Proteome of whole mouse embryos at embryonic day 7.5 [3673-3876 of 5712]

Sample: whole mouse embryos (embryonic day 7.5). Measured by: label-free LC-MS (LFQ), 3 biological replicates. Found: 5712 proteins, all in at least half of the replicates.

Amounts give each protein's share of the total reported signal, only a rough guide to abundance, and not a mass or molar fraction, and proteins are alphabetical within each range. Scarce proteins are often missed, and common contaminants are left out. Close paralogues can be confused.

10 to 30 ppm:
{"gene": "Abcc4", "accession": "E9Q236", "protein": "ATP-binding cassette sub-family C member 4"}
{"gene": "Aen", "accession": "Q9CZI9", "protein": "Apoptosis-enhancing nuclease"}
{"gene": "Agap1", "accession": "Q8BXK8", "protein": "Arf-GAP with GTPase, ANK repeat and PH domain-containing protein 1"}
{"gene": "Akt1", "accession": "P31750", "protein": "RAC-alpha serine/threonine-protein kinase"}
{"gene": "Akt2", "accession": "Q60823", "protein": "RAC-beta serine/threonine-protein kinase"}
{"gene": "Alcam", "accession": "Q61490", "protein": "CD166 antigen"}
{"gene": "Aldoc", "accession": "P05063", "protein": "Fructose-bisphosphate aldolase C"}
{"gene": "Anks1a", "accession": "P59672", "protein": "Ankyrin repeat and SAM domain-containing protein 1A"}
{"gene": "Apom", "accession": "Q9Z1R3", "protein": "Apolipoprotein M"}
{"gene": "Apoo", "accession": "Q9DCZ4", "protein": "MICOS complex subunit Mic26"}
{"gene": "Arfip2", "accession": "Q8K221", "protein": "Arfaptin-2"}
{"gene": "Arhgap29", "accession": "Q8CGF1", "protein": "Rho GTPase-activating protein 29"}
{"gene": "Arid4b", "accession": "A2CG63", "protein": "AT-rich interactive domain-containing protein 4B"}
{"gene": "Arih2", "accession": "Q9Z1K6", "protein": "E3 ubiquitin-protein ligase ARIH2"}
{"gene": "Arl6", "accession": "O88848", "protein": "ADP-ribosylation factor-like protein 6"}
{"gene": "Asap1", "accession": "Q9QWY8", "protein": "Arf-GAP with SH3 domain, ANK repeat and PH domain-containing protein 1"}
{"gene": "Atg7", "accession": "Q9D906", "protein": "Ubiquitin-like modifier-activating enzyme ATG7"}
{"gene": "Baz1a", "accession": "O88379", "protein": "Bromodomain adjacent to zinc finger domain protein 1A"}
{"gene": "Bicra", "accession": "F8VPZ9", "protein": "BRD4-interacting chromatin-remodeling complex-associated protein"}
{"gene": "Birc5", "accession": "O70201", "protein": "Baculoviral IAP repeat-containing protein 5"}
{"gene": "Brcc3", "accession": "P46737", "protein": "Lys-63-specific deubiquitinase BRCC36"}
{"gene": "Brd8", "accession": "Q8R3B7", "protein": "Bromodomain-containing protein 8"}
{"gene": "Brk1", "accession": "Q91VR8", "protein": "Protein BRICK1"}
{"gene": "Bud13", "accession": "Q8R149", "protein": "BUD13 homolog"}
{"gene": "Capn6", "accession": "O35646", "protein": "Calpain-6"}
{"gene": "Capns1", "accession": "O88456", "protein": "Calpain small subunit 1"}
{"gene": "Cask", "accession": "O70589", "protein": "Peripheral plasma membrane protein CASK"}
{"gene": "Cblb", "accession": "Q3TTA7", "protein": "E3 ubiquitin-protein ligase CBL-B"}
{"gene": "Ccdc43", "accession": "Q9CR29", "protein": "Coiled-coil domain-containing protein 43"}
{"gene": "Ccnt2", "accession": "Q7TQK0", "protein": "Cyclin-T2"}
{"gene": "Cdc42ep4", "accession": "Q9JM96", "protein": "Cdc42 effector protein 4"}
{"gene": "Chd1l", "accession": "Q9CXF7", "protein": "Chromodomain-helicase-DNA-binding protein 1-like"}
{"gene": "Cnot11", "accession": "Q9CWN7", "protein": "CCR4-NOT transcription complex subunit 11"}
{"gene": "Cnot8", "accession": "Q9D8X5", "protein": "CCR4-NOT transcription complex subunit 8"}
{"gene": "Commd7", "accession": "Q8BG94", "protein": "COMM domain-containing protein 7"}
{"gene": "Cuta", "accession": "Q9CQ89", "protein": "Protein CutA"}
{"gene": "Cyb5r1", "accession": "Q9DB73", "protein": "NADH-cytochrome b5 reductase 1"}
{"gene": "Dapk1", "accession": "Q80YE7", "protein": "Death-associated protein kinase 1"}
{"gene": "Dgkz", "accession": "Q80UP3", "protein": "Diacylglycerol kinase zeta"}
{"gene": "Dis3l2", "accession": "Q8CI75", "protein": "DIS3-like exonuclease 2"}
{"gene": "Dlgap4", "accession": "B1AZP2", "protein": "Disks large-associated protein 4"}
{"gene": "Dnajc5", "accession": "P60904", "protein": "DnaJ homolog subfamily C member 5"}
{"gene": "Dph7", "accession": "Q9CYU6", "protein": "Diphthine methyltransferase"}
{"gene": "Dr1", "accession": "Q91WV0", "protein": "Protein Dr1"}
{"gene": "DSCC1", "accession": "Q14AI0", "protein": "Sister chromatid cohesion protein DCC1"}
{"gene": "Dym", "accession": "Q8CHY3", "protein": "Dymeclin"}
{"gene": "Dync1li2", "accession": "Q6PDL0", "protein": "Cytoplasmic dynein 1 light intermediate chain 2"}
{"gene": "Echdc2", "accession": "Q3TLP5", "protein": "Enoyl-CoA hydratase domain-containing protein 2, mitochondrial"}
{"gene": "Eci2", "accession": "Q9WUR2", "protein": "Enoyl-CoA delta isomerase 2"}
{"gene": "Eif1ad", "accession": "Q3THJ3", "protein": "Probable RNA-binding protein EIF1AD"}
{"gene": "Elmo2", "accession": "Q8BHL5", "protein": "Engulfment and cell motility protein 2"}
{"gene": "Emilin1", "accession": "Q99K41", "protein": "EMILIN-1"}
{"gene": "Epha2", "accession": "Q03145", "protein": "Ephrin type-A receptor 2"}
{"gene": "Ephb2", "accession": "P54763", "protein": "Ephrin type-B receptor 2"}
{"gene": "Ess2", "accession": "O70279", "protein": "Splicing factor ESS-2 homolog"}
{"gene": "Fam193b", "accession": "Q3U2K0", "protein": "Protein FAM193B"}
{"gene": "Fam32a", "accession": "Q9CR80", "protein": "Protein FAM32A"}
{"gene": "Fem1b", "accession": "Q9Z2G0", "protein": "Protein fem-1 homolog B"}
{"gene": "Fignl1", "accession": "Q8BPY9", "protein": "Fidgetin-like protein 1"}
{"gene": "Flrt3", "accession": "Q8BGT1", "protein": "Leucine-rich repeat transmembrane protein FLRT3"}
{"gene": "Fndc3a", "accession": "Q8BX90", "protein": "Fibronectin type-III domain-containing protein 3A"}
{"gene": "Folr1", "accession": "P35846", "protein": "Folate receptor alpha"}
{"gene": "Fsd1", "accession": "Q7TPM6", "protein": "Fibronectin type III and SPRY domain-containing protein 1"}
{"gene": "Fundc2", "accession": "Q9D6K8", "protein": "FUN14 domain-containing protein 2"}
{"gene": "Gaa", "accession": "P70699", "protein": "Lysosomal alpha-glucosidase"}
{"gene": "Galnt2", "accession": "Q6PB93", "protein": "Polypeptide N-acetylgalactosaminyltransferase 2"}
{"gene": "Gid8", "accession": "Q9D7M1", "protein": "Glucose-induced degradation protein 8 homolog"}
{"gene": "Gle1", "accession": "Q8R322", "protein": "mRNA export factor GLE1"}
{"gene": "Gosr1", "accession": "O88630", "protein": "Golgi SNAP receptor complex member 1"}
{"gene": "Gpatch8", "accession": "A2A6A1", "protein": "G patch domain-containing protein 8"}
{"gene": "Gprc5c", "accession": "Q8K3J9", "protein": "G-protein coupled receptor family C group 5 member C"}
{"gene": "Gpx7", "accession": "Q99LJ6", "protein": "Glutathione peroxidase 7"}
{"gene": "Grb7", "accession": "Q03160", "protein": "Growth factor receptor-bound protein 7"}
{"gene": "Gusb", "accession": "P12265", "protein": "Beta-glucuronidase"}
{"gene": "Gys1", "accession": "Q9Z1E4", "protein": "Glycogen [starch] synthase, muscle"}
{"gene": "Hdac4", "accession": "Q6NZM9", "protein": "Histone deacetylase 4"}
{"gene": "Herc1", "accession": "E9PZP8", "protein": "HECT-type E3 ubiquitin transferase"}
{"gene": "Hsd11b2", "accession": "P51661", "protein": "11-beta-hydroxysteroid dehydrogenase type 2"}
{"gene": "Hspb1", "accession": "P14602", "protein": "Heat shock protein beta-1"}
{"gene": "Hykk", "accession": "Q5U5V2", "protein": "Hydroxylysine kinase"}
{"gene": "Igfbp2", "accession": "P47877", "protein": "Insulin-like growth factor-binding protein 2"}
{"gene": "Igfbp4", "accession": "P47879", "protein": "Insulin-like growth factor-binding protein 4"}
{"gene": "Irf2bp2", "accession": "E9Q1P8", "protein": "Interferon regulatory factor 2-binding protein 2"}
{"gene": "Itih4", "accession": "A6X935", "protein": "Inter alpha-trypsin inhibitor, heavy chain 4"}
{"gene": "Itpr1", "accession": "P11881", "protein": "Inositol 1,4,5-trisphosphate-gated calcium channel ITPR1"}
{"gene": "Kdm2b", "accession": "Q6P1G2", "protein": "Lysine-specific demethylase 2B"}
{"gene": "Klhdc2", "accession": "Q4G5Y1", "protein": "Kelch domain-containing protein 2"}
{"gene": "Kri1", "accession": "Q8VDQ9", "protein": "Protein KRI1 homolog"}
{"gene": "Lcmt1", "accession": "A2RTH5", "protein": "Leucine carboxyl methyltransferase 1"}
{"gene": "Ldah", "accession": "Q8BVA5", "protein": "Lipid droplet-associated hydrolase"}
{"gene": "Lhpp", "accession": "Q9D7I5", "protein": "Phospholysine phosphohistidine inorganic pyrophosphate phosphatase"}
{"gene": "Lin28b", "accession": "Q45KJ6", "protein": "Protein lin-28 homolog B"}
{"gene": "Lxn", "accession": "P70202", "protein": "Latexin"}
{"gene": "Maged1", "accession": "Q9QYH6", "protein": "Melanoma-associated antigen D1"}
{"gene": "Man2b1", "accession": "O09159", "protein": "Lysosomal alpha-mannosidase"}
{"gene": "Manba", "accession": "Q8K2I4", "protein": "Beta-mannosidase"}
{"gene": "Map3k7", "accession": "Q62073", "protein": "Mitogen-activated protein kinase kinase kinase 7"}
{"gene": "Mapk7", "accession": "Q9WVS8", "protein": "Mitogen-activated protein kinase 7"}
{"gene": "Mbtd1", "accession": "Q6P5G3", "protein": "MBT domain-containing protein 1"}
{"gene": "Med22", "accession": "Q62276", "protein": "Mediator of RNA polymerase II transcription subunit 22"}
{"gene": "Med25", "accession": "Q8VCB2", "protein": "Mediator of RNA polymerase II transcription subunit 25"}
{"gene": "Mlst8", "accession": "Q9DCJ1", "protein": "Target of rapamycin complex subunit LST8"}
{"gene": "Mmtag2", "accession": "Q99LX5", "protein": "Multiple myeloma tumor-associated protein 2 homolog"}
{"gene": "Mphosph6", "accession": "Q9D1Q1", "protein": "M-phase phosphoprotein 6"}
{"gene": "Mrc2", "accession": "Q64449", "protein": "C-type mannose receptor 2"}
{"gene": "Mrpl14", "accession": "Q9D1I6", "protein": "Large ribosomal subunit protein uL14m"}
{"gene": "Mrpl20", "accession": "Q9CQL4", "protein": "Large ribosomal subunit protein bL20m"}
{"gene": "Mrpl24", "accession": "Q9CQ06", "protein": "Large ribosomal subunit protein uL24m"}
{"gene": "Mrps11", "accession": "Q9DCA2", "protein": "Small ribosomal subunit protein uS11m"}
{"gene": "Mtmr4", "accession": "Q91XS1", "protein": "Phosphatidylinositol-3,5-bisphosphate 3-phosphatase MTMR4"}
{"gene": "Ncam1", "accession": "P13595", "protein": "Neural cell adhesion molecule 1"}
{"gene": "Necap1", "accession": "Q9CR95", "protein": "Adaptin ear-binding coat-associated protein 1"}
{"gene": "Nfya", "accession": "P23708", "protein": "Nuclear transcription factor Y subunit alpha"}
{"gene": "Notch2", "accession": "O35516", "protein": "Neurogenic locus notch homolog protein 2"}
{"gene": "Ovca2", "accession": "Q9D7E3", "protein": "Esterase OVCA2"}
{"gene": "Oxa1l", "accession": "Q8BGA9", "protein": "Mitochondrial inner membrane protein OXA1L"}
{"gene": "Pan2", "accession": "Q8BGF7", "protein": "PAN2-PAN3 deadenylation complex catalytic subunit Pan2"}
{"gene": "Parvb", "accession": "Q9ES46", "protein": "Beta-parvin"}
{"gene": "Pbx2", "accession": "O35984", "protein": "Pre-B-cell leukemia transcription factor 2"}
{"gene": "Pcgf2", "accession": "P23798", "protein": "Polycomb group RING finger protein 2"}
{"gene": "Pcyt1a", "accession": "P49586", "protein": "Choline-phosphate cytidylyltransferase A"}
{"gene": "Pfkp", "accession": "Q9WUA3", "protein": "ATP-dependent 6-phosphofructokinase, platelet type"}
{"gene": "Phf10", "accession": "Q9D8M7", "protein": "PHD finger protein 10"}
{"gene": "Phf14", "accession": "Q9D4H9", "protein": "PHD finger protein 14"}
{"gene": "Phf23", "accession": "Q8BSN5", "protein": "PHD finger protein 23"}
{"gene": "Pir", "accession": "Q9D711", "protein": "Pirin"}
{"gene": "Plcb4", "accession": "V9GXQ9", "protein": "Phosphoinositide phospholipase C"}
{"gene": "Plscr1", "accession": "Q9JJ00", "protein": "Phospholipid scramblase 1"}
{"gene": "Pofut2", "accession": "Q8VHI3", "protein": "GDP-fucose protein O-fucosyltransferase 2"}
{"gene": "Polr1h", "accession": "Q791N7", "protein": "DNA-directed RNA polymerase I subunit RPA12"}
{"gene": "Prkar2a", "accession": "P12367", "protein": "cAMP-dependent protein kinase type II-alpha regulatory subunit"}
{"gene": "Prkd1", "accession": "Q62101", "protein": "Serine/threonine-protein kinase D1"}
{"gene": "Prkrip1", "accession": "Q9CWV6", "protein": "PRKR-interacting protein 1"}
{"gene": "Prom1", "accession": "O54990", "protein": "Prominin-1"}
{"gene": "Psmc3ip", "accession": "O35047", "protein": "Homologous-pairing protein 2 homolog"}
{"gene": "Ptdss2", "accession": "Q9Z1X2", "protein": "Phosphatidylserine synthase 2"}
{"gene": "Ptpn12", "accession": "P35831", "protein": "Tyrosine-protein phosphatase non-receptor type 12"}
{"gene": "Pus7l", "accession": "Q8CE46", "protein": "Pseudouridylate synthase PUS7L"}
{"gene": "Q3U6N9", "accession": "Q3U6N9", "protein": "UPF0488 protein C8orf33 homolog"}
{"gene": "Qrsl1", "accession": "Q9CZN8", "protein": "Glutamyl-tRNA(Gln) amidotransferase subunit A, mitochondrial"}
{"gene": "Rab8b", "accession": "P61028", "protein": "Ras-related protein Rab-8B"}
{"gene": "Rabl6", "accession": "Q5U3K5", "protein": "Rab-like protein 6"}
{"gene": "Rad23a", "accession": "P54726", "protein": "UV excision repair protein RAD23 homolog A"}
{"gene": "Rbck1", "accession": "Q9WUB0", "protein": "RanBP-type and C3HC4-type zinc finger-containing protein 1"}
{"gene": "Rfk", "accession": "Q8CFV9", "protein": "Riboflavin kinase"}
{"gene": "Rlf", "accession": "A2A7F4", "protein": "Rearranged L-myc fusion sequence"}
{"gene": "Rnaset2b/Rnaset2a", "accession": "C0HKG6", "protein": "Ribonuclease T2-B"}
{"gene": "Rnf213", "accession": "E9Q555", "protein": "E3 ubiquitin-protein ligase RNF213"}
{"gene": "Rpia", "accession": "P47968", "protein": "Ribose-5-phosphate isomerase"}
{"gene": "Rrn3", "accession": "B2RS91", "protein": "RNA polymerase I-specific transcription initiation factor RRN3"}
{"gene": "Rtf2", "accession": "Q99K95", "protein": "Replication termination factor 2"}
{"gene": "Sall3", "accession": "Q62255", "protein": "Sal-like protein 3"}
{"gene": "Sec14l2", "accession": "Q99J08", "protein": "SEC14-like protein 2"}
{"gene": "Sec24d", "accession": "Q6NXL1", "protein": "SEC24 homolog D, COPII coat complex component"}
{"gene": "Sec61a2", "accession": "Q9JLR1", "protein": "Protein transport protein Sec61 subunit alpha isoform 2"}
{"gene": "Sel1l", "accession": "Q9Z2G6", "protein": "Protein sel-1 homolog 1"}
{"gene": "Selenos", "accession": "Q9BCZ4", "protein": "Selenoprotein S"}
{"gene": "Serpina1e", "accession": "Q00898", "protein": "Alpha-1-antitrypsin 1-5"}
{"gene": "Shc1", "accession": "P98083", "protein": "SHC-transforming protein 1"}
{"gene": "Sik3", "accession": "Q6P4S6", "protein": "Serine/threonine-protein kinase SIK3"}
{"gene": "Sirt2", "accession": "Q8VDQ8", "protein": "NAD-dependent protein deacetylase sirtuin-2"}
{"gene": "Slc25a15", "accession": "Q9WVD5", "protein": "Mitochondrial ornithine transporter 1"}
{"gene": "Slc25a24", "accession": "Q8BMD8", "protein": "Mitochondrial adenyl nucleotide antiporter SLC25A24"}
{"gene": "Slc35b2", "accession": "Q91ZN5", "protein": "Adenosine 3'-phospho 5'-phosphosulfate transporter 1"}
{"gene": "Slc39a7", "accession": "Q31125", "protein": "Zinc transporter SLC39A7"}
{"gene": "Slc4a7", "accession": "Q8BTY2", "protein": "Sodium bicarbonate cotransporter 3"}
{"gene": "Slc7a6", "accession": "Q8BGK6", "protein": "Y+L amino acid transporter 2"}
{"gene": "Slc7a6os", "accession": "Q7TPE5", "protein": "Probable RNA polymerase II nuclear localization protein SLC7A6OS"}
{"gene": "Smpd2", "accession": "O70572", "protein": "Sphingomyelin phosphodiesterase 2"}
{"gene": "Spast", "accession": "Q9QYY8", "protein": "Spastin"}
{"gene": "Spice1", "accession": "Q8C804", "protein": "Spindle and centriole-associated protein 1"}
{"gene": "Stam", "accession": "P70297", "protein": "Signal transducing adapter molecule 1"}
{"gene": "Stk39", "accession": "Q9Z1W9", "protein": "STE20/SPS1-related proline-alanine-rich protein kinase"}
{"gene": "Sumf2", "accession": "Q8BPG6", "protein": "Inactive C-alpha-formylglycine-generating enzyme 2"}
{"gene": "Tab1", "accession": "Q8CF89", "protein": "TGF-beta-activated kinase 1 and MAP3K7-binding protein 1"}
{"gene": "Taf4", "accession": "E9QAP7", "protein": "TATA-box binding protein associated factor 4"}
{"gene": "Tango6", "accession": "Q8C3S2", "protein": "Transport and Golgi organization protein 6 homolog"}
{"gene": "Tasor2", "accession": "Q5DTT3", "protein": "Protein TASOR 2"}
{"gene": "Tax1bp3", "accession": "Q9DBG9", "protein": "Tax1-binding protein 3"}
{"gene": "Tbce", "accession": "Q8CIV8", "protein": "Tubulin-specific chaperone E"}
{"gene": "Tbk1", "accession": "Q9WUN2", "protein": "Serine/threonine-protein kinase TBK1"}
{"gene": "Tead2", "accession": "P48301", "protein": "Transcriptional enhancer factor TEF-4"}
{"gene": "Tinagl1", "accession": "Q99JR5", "protein": "Tubulointerstitial nephritis antigen-like"}
{"gene": "Tkfc", "accession": "Q8VC30", "protein": "Triokinase/FMN cyclase"}
{"gene": "Tmed5", "accession": "Q9CXE7", "protein": "Transmembrane emp24 domain-containing protein 5"}
{"gene": "Tmem41b", "accession": "Q8K1A5", "protein": "Transmembrane protein 41B"}
{"gene": "Tns3", "accession": "Q5SSZ5", "protein": "Tensin-3"}
{"gene": "Trappc12", "accession": "Q8K2L8", "protein": "Trafficking protein particle complex subunit 12"}
{"gene": "Triobp", "accession": "E9QMQ3", "protein": ""}
{"gene": "Tsc22d1", "accession": "P62500", "protein": "TSC22 domain family protein 1"}
{"gene": "Ttc3", "accession": "O88196", "protein": "E3 ubiquitin-protein ligase TTC3"}
{"gene": "Ube4a", "accession": "E9Q735", "protein": "Ubiquitin conjugation factor E4 A"}
{"gene": "Uck2", "accession": "Q99PM9", "protein": "Uridine-cytidine kinase 2"}
{"gene": "Uevld", "accession": "Q3U1V6", "protein": "Ubiquitin-conjugating enzyme E2 variant 3"}
{"gene": "Ufsp2", "accession": "Q99K23", "protein": "Ufm1-specific protease 2"}
{"gene": "Uqcc3", "accession": "Q8K2T4", "protein": "Ubiquinol-cytochrome-c reductase complex assembly factor 3"}
{"gene": "Vcan", "accession": "Q62059", "protein": "Versican core protein"}
{"gene": "Wbp4", "accession": "Q61048", "protein": "WW domain-binding protein 4"}
{"gene": "Wdr37", "accession": "Q8CBE3", "protein": "WD repeat-containing protein 37"}
{"gene": "Wdr73", "accession": "Q9CWR1", "protein": "Integrator complex assembly factor WDR73"}
{"gene": "Zc2hc1a", "accession": "Q8BJH1", "protein": "Zinc finger C2HC domain-containing protein 1A"}
{"gene": "Zdhhc13", "accession": "Q9CWU2", "protein": "Palmitoyltransferase ZDHHC13"}
{"gene": "Zfp442", "accession": "Q8CII6", "protein": "Zinc finger protein 442"}
{"gene": "Znhit2", "accession": "Q9QY66", "protein": "Zinc finger HIT domain-containing protein 2"}